**Chlamydomonas reinhardtii NADP-dependent oxidoreductase domain-containing protein (CHLRE_12g518900v5)**

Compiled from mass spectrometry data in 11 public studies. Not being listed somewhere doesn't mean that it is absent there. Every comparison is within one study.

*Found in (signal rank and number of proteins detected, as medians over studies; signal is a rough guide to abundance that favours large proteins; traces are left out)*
• cultured cells	rank 1600 of 3400 (9 studies, middle half 1500 to 1700)

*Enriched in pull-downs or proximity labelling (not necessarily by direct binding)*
• anti-HA pull-downs from Chlamydomonas reinhardtii cells | HA-tagged uL5 pull-down (chloramphenicol) vs untagged control pull-down | quantified only in uL5 chloramphenicol (n=3)
• anti-HA pull-downs of plastid ribosomes (uL5c-HA) from Chlamydomonas reinhardtii CC-1690 cells vs anti-HA pull-downs from Chlamydomonas reinhardtii CC-1690 cells without HA-tagged protein | uL5c-HA pull-down vs untagged control, both at 25 °C | quantified only in L5-HA 25C (n=3)
• anti-HA pull-downs of plastid ribosomes (uL5c-HA) from Chlamydomonas reinhardtii CC-1690 cells vs anti-HA pull-downs from Chlamydomonas reinhardtii CC-1690 cells without HA-tagged protein | uL5c-HA pull-down vs untagged control, both after 15 min at 40 °C | 9.8× (n=3)